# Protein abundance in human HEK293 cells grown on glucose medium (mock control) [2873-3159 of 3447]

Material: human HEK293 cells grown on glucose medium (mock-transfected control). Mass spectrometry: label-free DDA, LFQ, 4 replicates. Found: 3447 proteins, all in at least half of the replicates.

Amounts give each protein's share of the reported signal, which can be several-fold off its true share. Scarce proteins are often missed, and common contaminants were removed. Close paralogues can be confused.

| Rank | Gene | Name | Share (ppm) | Detected in |
| --- | --- | --- | --- | --- |
| 2873 | SCCPDH | Saccharopine dehydrogenase-like oxidoreductase | 15 | 3/4 |
| 2874 | NCSTN | Nicastrin | 15 | 3/4 |
| 2875 | SNX9 | Sorting nexin-9 | 15 | 3/4 |
| 2876 | ROCK2 | Rho-associated protein kinase 2 | 15 | 4/4 |
| 2877 | PPHLN1 | Periphilin-1 | 15 | 3/4 |
| 2878 | RIOX2 | Ribosomal oxygenase 2 | 15 | 4/4 |
| 2879 | DCK | Deoxycytidine kinase | 15 | 3/4 |
| 2880 | METTL13 | eEF1A lysine and N-terminal methyltransferase | 15 | 4/4 |
| 2881 | ELAVL2/ELAVL4 | ELAV-like protein 2 | 15 | 4/4 |
| 2882 | DMAC1 | Distal membrane-arm assembly complex protein 1 | 15 | 2/4 |
| 2883 | NTMT1 | N-terminal Xaa-Pro-Lys N-methyltransferase 1 | 15 | 3/4 |
| 2884 | THG1L | Probable tRNA(His) guanylyltransferase | 15 | 4/4 |
| 2885 | ZC3H13 | Zinc finger CCCH domain-containing protein 13 | 15 | 3/4 |
| 2886 | POMP | Proteasome maturation protein | 15 | 4/4 |
| 2887 | TM9SF4 | Transmembrane 9 superfamily member 4 | 15 | 2/4 |
| 2888 | SLC1A3 | Excitatory amino acid transporter 1 | 15 | 4/4 |
| 2889 | DPH1 | 2-(3-amino-3-carboxypropyl)histidine synthase subunit 1 | 15 | 4/4 |
| 2890 | ANAPC5 | Anaphase-promoting complex subunit 5 | 15 | 3/4 |
| 2891 | WBP2 | WW domain-binding protein 2 | 15 | 2/4 |
| 2892 | MED14 | Mediator of RNA polymerase II transcription subunit 14 | 15 | 3/4 |
| 2893 | EFL1 | Elongation factor-like GTPase 1 | 15 | 4/4 |
| 2894 | VAMP7 | Vesicle-associated membrane protein 7 | 15 | 3/4 |
| 2895 | PLXNB2 | Plexin-B2 | 15 | 3/4 |
| 2896 | PLOD3 | Multifunctional procollagen lysine hydroxylase and glycosyltransferase LH3 | 15 | 3/4 |
| 2897 | ITGA2 | Integrin alpha-2 | 15 | 4/4 |
| 2898 | GNPNAT1 | Glucosamine 6-phosphate N-acetyltransferase | 15 | 4/4 |
| 2899 | ASCC2 | Activating signal cointegrator 1 complex subunit 2 | 15 | 3/4 |
| 2900 | XPC | DNA repair protein complementing XP-C cells | 15 | 4/4 |
| 2901 | UBE3C | Ubiquitin-protein ligase E3C | 15 | 3/4 |
| 2902 | TCF25 | Ribosome quality control complex subunit TCF25 | 15 | 3/4 |
| 2903 | YBEY | Endoribonuclease YbeY | 15 | 4/4 |
| 2904 | OCIAD2 | OCIA domain-containing protein 2 | 15 | 4/4 |
| 2905 | PTGFRN | Prostaglandin F2 receptor negative regulator | 15 | 3/4 |
| 2906 | DDX49 | Probable ATP-dependent RNA helicase DDX49 | 15 | 4/4 |
| 2907 | FHOD1 | FH1/FH2 domain-containing protein 1 | 15 | 4/4 |
| 2908 | SPC25 | Kinetochore protein Spc25 | 14 | 4/4 |
| 2909 | IKBKG | NF-kappa-B essential modulator | 14 | 4/4 |
| 2910 | SUN1 | SUN domain-containing protein 1 | 14 | 4/4 |
| 2911 | C19orf47 | Uncharacterized protein C19orf47 | 14 | 3/4 |
| 2912 | TSG101 | Tumor susceptibility gene 101 protein | 14 | 3/4 |
| 2913 | SH3BGRL3 | SH3 domain-binding glutamic acid-rich-like protein 3 | 14 | 3/4 |
| 2914 | IGBP1 | Immunoglobulin-binding protein 1 | 14 | 2/4 |
| 2915 | ETFDH | Electron transfer flavoprotein-ubiquinone oxidoreductase, mitochondrial | 14 | 3/4 |
| 2916 | RAB11FIP1 | Rab11 family-interacting protein 1 | 14 | 4/4 |
| 2917 | USP16 | Ubiquitin carboxyl-terminal hydrolase 16 | 14 | 3/4 |
| 2918 | NECAP2 | Adaptin ear-binding coat-associated protein 2 | 14 | 3/4 |
| 2919 | POLR2J/POLR2J3/POLR2J2 | DNA-directed RNA polymerase II subunit RPB11-a | 14 | 2/4 |
| 2920 | PLBD2 | Putative phospholipase B-like 2 | 14 | 4/4 |
| 2921 | SHPK | Sedoheptulokinase | 14 | 4/4 |
| 2922 | REPS1 | RalBP1-associated Eps domain-containing protein 1 | 14 | 3/4 |
| 2923 | RAC3 | Ras-related C3 botulinum toxin substrate 3 | 14 | 2/4 |
| 2924 | SCARB2 | Lysosome membrane protein 2 | 14 | 3/4 |
| 2925 | UBA5 | Ubiquitin-like modifier-activating enzyme 5 | 14 | 3/4 |
| 2926 | CUSTOS | Protein CUSTOS | 14 | 4/4 |
| 2927 | NOM1 | Nucleolar MIF4G domain-containing protein 1 | 14 | 3/4 |
| 2928 | METTL2B/METTL2A | tRNA N(3)-cytidine methyltransferase METTL2B | 14 | 4/4 |
| 2929 | RWDD1 | RWD domain-containing protein 1 | 14 | 4/4 |
| 2930 | BICD2 | Protein bicaudal D homolog 2 | 14 | 4/4 |
| 2931 | METTL3 | N(6)-adenosine-methyltransferase catalytic subunit METTL3 | 14 | 4/4 |
| 2932 | QSOX2 | Sulfhydryl oxidase 2 | 14 | 4/4 |
| 2933 | TTK | Dual specificity protein kinase TTK | 14 | 4/4 |
| 2934 | KATNA1 | Katanin p60 ATPase-containing subunit A1 | 14 | 3/4 |
| 2935 | GATC | Glutamyl-tRNA(Gln) amidotransferase subunit C, mitochondrial | 14 | 4/4 |
| 2936 | ABRAXAS2 | BRISC complex subunit Abraxas 2 | 14 | 4/4 |
| 2937 | ASAH1 | Acid ceramidase | 14 | 3/4 |
| 2938 | COQ9 | Ubiquinone biosynthesis protein COQ9, mitochondrial | 14 | 3/4 |
| 2939 | NAA35 | N-alpha-acetyltransferase 35, NatC auxiliary subunit | 14 | 4/4 |
| 2940 | PPM1F | Protein phosphatase 1F | 14 | 3/4 |
| 2941 | SCLY | Selenocysteine lyase | 14 | 3/4 |
| 2942 | RAB23 | Ras-related protein Rab-23 | 14 | 3/4 |
| 2943 | ALCAM | CD166 antigen | 14 | 3/4 |
| 2944 | HTRA2 | Serine protease HTRA2, mitochondrial | 14 | 4/4 |
| 2945 | HMGCL | Hydroxymethylglutaryl-CoA lyase, mitochondrial | 14 | 4/4 |
| 2946 | TOMM7 | Mitochondrial import receptor subunit TOM7 homolog | 14 | 2/4 |
| 2947 | PARD3 | Partitioning defective 3 homolog | 14 | 3/4 |
| 2948 | GAMT | Guanidinoacetate N-methyltransferase | 14 | 3/4 |
| 2949 | TIMELESS | Protein timeless homolog | 14 | 4/4 |
| 2950 | GGPS1 | Geranylgeranyl pyrophosphate synthase | 14 | 3/4 |
| 2951 | CCZ1/CCZ1B | Vacuolar fusion protein CCZ1 homolog | 14 | 3/4 |
| 2952 | ACOX1 | Peroxisomal acyl-coenzyme A oxidase 1 | 14 | 3/4 |
| 2953 | RABGGTB | Geranylgeranyl transferase type-2 subunit beta | 14 | 3/4 |
| 2954 | NRBP1 | Nuclear receptor-binding protein | 14 | 3/4 |
| 2955 | YJU2 | Splicing factor YJU2 | 14 | 3/4 |
| 2956 | EMC3 | ER membrane protein complex subunit 3 | 13 | 4/4 |
| 2957 | PIGK | GPI-anchor transamidase | 13 | 3/4 |
| 2958 | NXN | Nucleoredoxin | 13 | 3/4 |
| 2959 | AGO2 | Protein argonaute-2 | 13 | 3/4 |
| 2960 | TTF2 | Transcription termination factor 2 | 13 | 3/4 |
| 2961 | PPFIA1 | Liprin-alpha-1 | 13 | 4/4 |
| 2962 | SCAMP2 | Secretory carrier-associated membrane protein 2 | 13 | 2/4 |
| 2963 | SNAPIN | SNARE-associated protein Snapin | 13 | 4/4 |
| 2964 | EXOC2 | Exocyst complex component 2 | 13 | 3/4 |
| 2965 | ZCCHC8 | Zinc finger CCHC domain-containing protein 8 | 13 | 3/4 |
| 2966 | DPYSL4 | Dihydropyrimidinase-related protein 4 | 13 | 4/4 |
| 2967 | DHX8 | ATP-dependent RNA helicase DHX8 | 13 | 3/4 |
| 2968 | LENG8 | Leukocyte receptor cluster member 8 | 13 | 4/4 |
| 2969 | DHX40 | Probable ATP-dependent RNA helicase DHX40 | 13 | 3/4 |
| 2970 | EXOC1 | Exocyst complex component 1 | 13 | 3/4 |
| 2971 | RHOG | Rho-related GTP-binding protein RhoG | 13 | 3/4 |
| 2972 | MAP7D3 | MAP7 domain-containing protein 3 | 13 | 3/4 |
| 2973 | FAM169A | Soluble lamin-associated protein of 75 kDa | 13 | 3/4 |
| 2974 | RRP36 | Ribosomal RNA processing protein 36 homolog | 13 | 3/4 |
| 2975 | CRLF3 | Cytokine receptor-like factor 3 | 13 | 4/4 |
| 2976 | PRC1 | Protein regulator of cytokinesis 1 | 13 | 3/4 |
| 2977 | CDKN2AIP | CDKN2A-interacting protein | 13 | 3/4 |
| 2978 | LYN | Tyrosine-protein kinase Lyn | 13 | 3/4 |
| 2979 | TP53BP2 | Apoptosis-stimulating of p53 protein 2 | 13 | 3/4 |
| 2980 | ATG7 | Ubiquitin-like modifier-activating enzyme ATG7 | 13 | 3/4 |
| 2981 | PSMG3 | Proteasome assembly chaperone 3 | 13 | 4/4 |
| 2982 | TYSND1 | Peroxisomal leader peptide-processing protease | 13 | 3/4 |
| 2983 | COG4 | Conserved oligomeric Golgi complex subunit 4 | 13 | 3/4 |
| 2984 | PI4KB | Phosphatidylinositol 4-kinase beta | 13 | 4/4 |
| 2985 | DLG3 | Disks large homolog 3 | 13 | 3/4 |
| 2986 | ACTR10 | Actin-related protein 10 | 13 | 3/4 |
| 2987 | DIAPH3 | Protein diaphanous homolog 3 | 13 | 4/4 |
| 2988 | STXBP2 | Syntaxin-binding protein 2 | 12 | 3/4 |
| 2989 | SNX17 | Sorting nexin-17 | 12 | 3/4 |
| 2990 | MGST3 | Glutathione S-transferase 3, mitochondrial | 12 | 2/4 |
| 2991 | BRD8 | Bromodomain-containing protein 8 | 12 | 3/4 |
| 2992 | MOB4 | MOB-like protein phocein | 12 | 3/4 |
| 2993 | MRPL42 | Large ribosomal subunit protein mL42 | 12 | 2/4 |
| 2994 | DHX33 | ATP-dependent RNA helicase DHX33 | 12 | 3/4 |
| 2995 | DNAAF10 | Dynein axonemal assembly factor 10 | 12 | 3/4 |
| 2996 | TKFC | Triokinase/FMN cyclase | 12 | 3/4 |
| 2997 | TPMT | Thiopurine S-methyltransferase | 12 | 3/4 |
| 2998 | NISCH | Nischarin | 12 | 3/4 |
| 2999 | SNIP1 | Smad nuclear-interacting protein 1 | 12 | 3/4 |
| 3000 | CSTF2T | Cleavage stimulation factor subunit 2 tau variant | 12 | 3/4 |
| 3001 | COG5 | Conserved oligomeric Golgi complex subunit 5 | 12 | 3/4 |
| 3002 | PDE6D | Retinal rod rhodopsin-sensitive cGMP 3',5'-cyclic phosphodiesterase subunit delta | 12 | 4/4 |
| 3003 | MID1 | E3 ubiquitin-protein ligase Midline-1 | 12 | 4/4 |
| 3004 | CA8 | Carbonic anhydrase-related protein | 12 | 4/4 |
| 3005 | ERGIC1 | Endoplasmic reticulum-Golgi intermediate compartment protein 1 | 12 | 3/4 |
| 3006 | COQ6 | Ubiquinone biosynthesis monooxygenase COQ6, mitochondrial | 12 | 3/4 |
| 3007 | ACYP1 | Acylphosphatase-1 | 12 | 3/4 |
| 3008 | QRICH1 | Transcriptional regulator QRICH1 | 12 | 3/4 |
| 3009 | AK3 | GTP:AMP phosphotransferase AK3, mitochondrial | 12 | 2/4 |
| 3010 | PNMA2 | Paraneoplastic antigen Ma2 | 12 | 3/4 |
| 3011 | KIFC1 | Kinesin-like protein KIFC1 | 12 | 3/4 |
| 3012 | GTF2B | Transcription initiation factor IIB | 12 | 3/4 |
| 3013 | CDK9 | Cyclin-dependent kinase 9 | 12 | 4/4 |
| 3014 | AKT1S1 | Proline-rich AKT1 substrate 1 | 12 | 2/4 |
| 3015 | ZC3HC1 | Zinc finger C3HC-type protein 1 | 12 | 3/4 |
| 3016 | EMC4 | ER membrane protein complex subunit 4 | 12 | 3/4 |
| 3017 | GATB | Glutamyl-tRNA(Gln) amidotransferase subunit B, mitochondrial | 11 | 3/4 |
| 3018 | NUDT9 | ADP-ribose pyrophosphatase, mitochondrial | 11 | 3/4 |
| 3019 | KIF5C | Kinesin heavy chain isoform 5C | 11 | 3/4 |
| 3020 | POLR3F | DNA-directed RNA polymerase III subunit RPC6 | 11 | 4/4 |
| 3021 | CNN2 | Calponin-2 | 11 | 3/4 |
| 3022 | PTPN2 | Tyrosine-protein phosphatase non-receptor type 2 | 11 | 2/4 |
| 3023 | CCNK | Cyclin-K | 11 | 3/4 |
| 3024 | MAPKAPK2 | MAP kinase-activated protein kinase 2 | 11 | 3/4 |
| 3025 | CDKAL1 | Threonylcarbamoyladenosine tRNA methylthiotransferase | 11 | 4/4 |
| 3026 | AFG2A | ATPase family gene 2 protein homolog A | 11 | 3/4 |
| 3027 | YIF1B | Protein YIF1B | 11 | 3/4 |
| 3028 | LIMS1 | LIM and senescent cell antigen-like-containing domain protein 1 | 11 | 3/4 |
| 3029 | URB2 | Unhealthy ribosome biogenesis protein 2 homolog | 11 | 3/4 |
| 3030 | SMAP2 | Stromal membrane-associated protein 2 | 11 | 3/4 |
| 3031 | NIBAN2 | Protein Niban 2 | 11 | 3/4 |
| 3032 | EXOC5 | Exocyst complex component 5 | 11 | 4/4 |
| 3033 | EP300 | Histone acetyltransferase p300 | 11 | 3/4 |
| 3034 | ABCF3 | ATP-binding cassette sub-family F member 3 | 11 | 3/4 |
| 3035 | SLC39A14 | Metal cation symporter ZIP14 | 11 | 2/4 |
| 3036 | TUBB4A | Tubulin beta-4A chain | 11 | 2/4 |
| 3037 | METTL16 | RNA N(6)-adenosine-methyltransferase METTL16 | 11 | 3/4 |
| 3038 | DDX55 | ATP-dependent RNA helicase DDX55 | 11 | 4/4 |
| 3039 | PML | Protein PML | 11 | 2/4 |
| 3040 | HAUS6 | HAUS augmin-like complex subunit 6 | 11 | 3/4 |
| 3041 | ZFYVE16 | Zinc finger FYVE domain-containing protein 16 | 11 | 3/4 |
| 3042 | COX20 | Cytochrome c oxidase assembly protein COX20, mitochondrial | 11 | 3/4 |
| 3043 | NOL12 | Nucleolar protein 12 | 11 | 3/4 |
| 3044 | COA1 | Cytochrome c oxidase assembly factor 1 homolog | 11 | 4/4 |
| 3045 | ZWILCH | Protein zwilch homolog | 11 | 2/4 |
| 3046 | DYNC2H1 | Cytoplasmic dynein 2 heavy chain 1 | 11 | 2/4 |
| 3047 | HERC5 | E3 ISG15--protein ligase HERC5 | 11 | 3/4 |
| 3048 | ARHGEF7 | Rho guanine nucleotide exchange factor 7 | 11 | 2/4 |
| 3049 | POP4 | Ribonuclease P protein subunit p29 | 11 | 3/4 |
| 3050 | CDKN2AIPNL | CDKN2AIP N-terminal-like protein | 11 | 3/4 |
| 3051 | SGPL1 | Sphingosine-1-phosphate lyase 1 | 11 | 3/4 |
| 3052 | PAK1 | Serine/threonine-protein kinase PAK 1 | 11 | 3/4 |
| 3053 | MYO1E | Unconventional myosin-Ie | 11 | 4/4 |
| 3054 | MLH1 | DNA mismatch repair protein Mlh1 | 11 | 3/4 |
| 3055 | GNAI1 | Guanine nucleotide-binding protein G(i) subunit alpha-1 | 11 | 2/4 |
| 3056 | LCMT1 | Leucine carboxyl methyltransferase 1 | 11 | 3/4 |
| 3057 | KLC4 | Kinesin light chain 4 | 11 | 3/4 |
| 3058 | NELFCD | Negative elongation factor C/D | 11 | 2/4 |
| 3059 | PGP | Glycerol-3-phosphate phosphatase | 11 | 2/4 |
| 3060 | UBE2Z | Ubiquitin-conjugating enzyme E2 Z | 11 | 2/4 |
| 3061 | PAPSS2 | Bifunctional 3'-phosphoadenosine 5'-phosphosulfate synthase 2 | 11 | 3/4 |
| 3062 | C12orf57 | Protein C10 | 10 | 4/4 |
| 3063 | VPS53 | Vacuolar protein sorting-associated protein 53 homolog | 10 | 3/4 |
| 3064 | NACC1 | Nucleus accumbens-associated protein 1 | 10 | 3/4 |
| 3065 | CPNE8 | Copine-8 | 10 | 3/4 |
| 3066 | ZC3H7A | Zinc finger CCCH domain-containing protein 7A | 10 | 4/4 |
| 3067 | WDR11 | WD repeat-containing protein 11 | 10 | 3/4 |
| 3068 | PON2 | Serum paraoxonase/arylesterase 2 | 10 | 3/4 |
| 3069 | EFNB1 | Ephrin-B1 | 10 | 3/4 |
| 3070 | EIF4EBP1 | Eukaryotic translation initiation factor 4E-binding protein 1 | 10 | 4/4 |
| 3071 | SMARCAD1 | SWI/SNF-related matrix-associated actin-dependent regulator of chromatin subfamily A containing DEAD/H box 1 | 10 | 3/4 |
| 3072 | IVNS1ABP | Influenza virus NS1A-binding protein | 10 | 3/4 |
| 3073 | HS2ST1 | Heparan sulfate 2-O-sulfotransferase 1 | 10 | 4/4 |
| 3074 | ABCB1 | ATP-dependent translocase ABCB1 | 10 | 3/4 |
| 3075 | PAXBP1 | PAX3- and PAX7-binding protein 1 | 10 | 3/4 |
| 3076 | UBE2G1 | Ubiquitin-conjugating enzyme E2 G1 | 10 | 2/4 |
| 3077 | OVCA2 | Esterase OVCA2 | 10 | 3/4 |
| 3078 | DHX57 | Putative ATP-dependent RNA helicase DHX57 | 10 | 3/4 |
| 3079 | LGALSL | Galectin-related protein | 10 | 4/4 |
| 3080 | KIF20A | Kinesin-like protein KIF20A | 10 | 3/4 |
| 3081 | PODXL | Podocalyxin | 10 | 3/4 |
| 3082 | TBC1D13 | TBC1 domain family member 13 | 10 | 3/4 |
| 3083 | RRAGC/RRAGD | Ras-related GTP-binding protein C | 10 | 4/4 |
| 3084 | ABHD14B | Putative protein-lysine deacylase ABHD14B | 10 | 4/4 |
| 3085 | DHRS7B | Dehydrogenase/reductase SDR family member 7B | 10 | 2/4 |
| 3086 | SIRT1 | NAD-dependent protein deacetylase sirtuin-1 | 10 | 2/4 |
| 3087 | PPM1A | Protein phosphatase 1A | 10 | 3/4 |
| 3088 | TMED5 | Transmembrane emp24 domain-containing protein 5 | 9.9 | 2/4 |
| 3089 | ACAD11 | Acyl-CoA dehydrogenase family member 11 | 9.9 | 2/4 |
| 3090 | AGTRAP | Type-1 angiotensin II receptor-associated protein | 9.9 | 3/4 |
| 3091 | LIPA | Lysosomal acid lipase/cholesteryl ester hydrolase | 9.9 | 3/4 |
| 3092 | L2HGDH | L-2-hydroxyglutarate dehydrogenase, mitochondrial | 9.8 | 4/4 |
| 3093 | SELENBP1 | Methanethiol oxidase | 9.8 | 2/4 |
| 3094 | STAU2 | Double-stranded RNA-binding protein Staufen homolog 2 | 9.8 | 3/4 |
| 3095 | MLF2 | Myeloid leukemia factor 2 | 9.7 | 2/4 |
| 3096 | RBM38/RBM24 | RNA-binding protein 38 | 9.7 | 3/4 |
| 3097 | TXN2 | Thioredoxin, mitochondrial | 9.7 | 2/4 |
| 3098 | USP8 | Ubiquitin carboxyl-terminal hydrolase 8 | 9.7 | 4/4 |
| 3099 | ACSL1 | Long-chain-fatty-acid--CoA ligase 1 | 9.7 | 3/4 |
| 3100 | RAB13 | Ras-related protein Rab-13 | 9.7 | 2/4 |
| 3101 | CLGN | Calmegin | 9.7 | 4/4 |
| 3102 | OTUD6B | Deubiquitinase OTUD6B | 9.7 | 2/4 |
| 3103 | COG1 | Conserved oligomeric Golgi complex subunit 1 | 9.7 | 3/4 |
| 3104 | AACS | Acetoacetyl-CoA synthetase | 9.7 | 3/4 |
| 3105 | CCDC97 | Coiled-coil domain-containing protein 97 | 9.6 | 2/4 |
| 3106 | FAM3C | Protein FAM3C | 9.6 | 2/4 |
| 3107 | SPATS2 | Spermatogenesis-associated serine-rich protein 2 | 9.6 | 4/4 |
| 3108 | STK39 | STE20/SPS1-related proline-alanine-rich protein kinase | 9.6 | 3/4 |
| 3109 | BRD7 | Bromodomain-containing protein 7 | 9.5 | 3/4 |
| 3110 | FSAF1 | 40S small subunit processome assembly factor 1 | 9.5 | 3/4 |
| 3111 | COG6 | Conserved oligomeric Golgi complex subunit 6 | 9.5 | 3/4 |
| 3112 | GABPA | GA-binding protein alpha chain | 9.5 | 2/4 |
| 3113 | RBM19 | Probable RNA-binding protein 19 | 9.5 | 3/4 |
| 3114 | SBF1 | Myotubularin-related protein 5 | 9.4 | 3/4 |
| 3115 | CHML | Rab proteins geranylgeranyltransferase component A 2 | 9.3 | 3/4 |
| 3116 | CHMP1B | Charged multivesicular body protein 1b | 9.3 | 2/4 |
| 3117 | SLC25A22 | Mitochondrial glutamate carrier 1 | 9.3 | 2/4 |
| 3118 | GDPD1 | Lysophospholipase D GDPD1 | 9.3 | 3/4 |
| 3119 | UNG | Uracil-DNA glycosylase | 9.3 | 2/4 |
| 3120 | TSPAN6 | Tetraspanin-6 | 9.3 | 2/4 |
| 3121 | RNF14 | E3 ubiquitin-protein ligase RNF14 | 9.3 | 4/4 |
| 3122 | NECAP1 | Adaptin ear-binding coat-associated protein 1 | 9.2 | 4/4 |
| 3123 | MAZ | Myc-associated zinc finger protein | 9.2 | 2/4 |
| 3124 | SMAD2 | Mothers against decapentaplegic homolog 2 | 9.2 | 3/4 |
| 3125 | SYNGR2 | Synaptogyrin-2 | 9.2 | 2/4 |
| 3126 | INTS3 | Integrator complex subunit 3 | 9.2 | 3/4 |
| 3127 | USP19 | Ubiquitin carboxyl-terminal hydrolase 19 | 9.2 | 2/4 |
| 3128 | HDGFL3 | Hepatoma-derived growth factor-related protein 3 | 9.2 | 2/4 |
| 3129 | ZMYM2 | Zinc finger MYM-type protein 2 | 9.1 | 2/4 |
| 3130 | MORF4L2 | Mortality factor 4-like protein 2 | 9.1 | 2/4 |
| 3131 | NAF1 | H/ACA ribonucleoprotein complex non-core subunit NAF1 | 9.1 | 3/4 |
| 3132 | ANAPC4 | Anaphase-promoting complex subunit 4 | 9 | 4/4 |
| 3133 | RBMS1 | RNA-binding motif, single-stranded-interacting protein 1 | 9 | 4/4 |
| 3134 | CTSA | Lysosomal protective protein | 9 | 3/4 |
| 3135 | KNSTRN | Small kinetochore-associated protein | 9 | 3/4 |
| 3136 | PRPSAP1 | Phosphoribosyl pyrophosphate synthase-associated protein 1 | 8.9 | 2/4 |
| 3137 | HOXA13 | Homeobox protein Hox-A13 | 8.9 | 4/4 |
| 3138 | MRPL55 | Large ribosomal subunit protein mL55 | 8.9 | 2/4 |
| 3139 | PTPN23 | Tyrosine-protein phosphatase non-receptor type 23 | 8.9 | 2/4 |
| 3140 | POU2F1/POU2F3/POU2F2 | POU domain, class 2, transcription factor 1 | 8.9 | 4/4 |
| 3141 | THNSL1 | Threonine synthase-like 1 | 8.9 | 3/4 |
| 3142 | PTPN13 | Tyrosine-protein phosphatase non-receptor type 13 | 8.8 | 2/4 |
| 3143 | ANAPC1 | Anaphase-promoting complex subunit 1 | 8.8 | 2/4 |
| 3144 | SLU7 | Pre-mRNA-splicing factor SLU7 | 8.8 | 2/4 |
| 3145 | KBTBD6 | Kelch repeat and BTB domain-containing protein 6 | 8.8 | 3/4 |
| 3146 | MRPL41 | Large ribosomal subunit protein mL41 | 8.8 | 2/4 |
| 3147 | FBXO7 | F-box only protein 7 | 8.8 | 3/4 |
| 3148 | ORC5 | Origin recognition complex subunit 5 | 8.8 | 2/4 |
| 3149 | RSL24D1 | Probable ribosome biogenesis protein RLP24 | 8.7 | 2/4 |
| 3150 | LPP | Lipoma-preferred partner | 8.7 | 2/4 |
| 3151 | GRK2 | Beta-adrenergic receptor kinase 1 | 8.7 | 4/4 |
| 3152 | WDR62 | WD repeat-containing protein 62 | 8.7 | 2/4 |
| 3153 | SKP2 | S-phase kinase-associated protein 2 | 8.7 | 3/4 |
| 3154 | BCKDHB | 2-oxoisovalerate dehydrogenase subunit beta, mitochondrial | 8.6 | 2/4 |
| 3155 | EXOC3 | Exocyst complex component 3 | 8.6 | 3/4 |
| 3156 | NFYC | Nuclear transcription factor Y subunit gamma | 8.6 | 2/4 |
| 3157 | SLC35B2 | Adenosine 3'-phospho 5'-phosphosulfate transporter 1 | 8.5 | 3/4 |
| 3158 | SDHC | Succinate dehydrogenase cytochrome b560 subunit, mitochondrial | 8.5 | 2/4 |
| 3159 | ASB6 | Ankyrin repeat and SOCS box protein 6 | 8.5 | 2/4 |